2-Ethyl-2-hydroxybutyric acid

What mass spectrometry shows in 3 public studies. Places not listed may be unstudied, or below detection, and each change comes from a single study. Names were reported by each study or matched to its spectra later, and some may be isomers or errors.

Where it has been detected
- liver (Mus musculus): 2 studies
- feces (Homo sapiens): 1 study

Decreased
- human feces; colorectal adenoma vs healthy controls: 2.9x (n=30)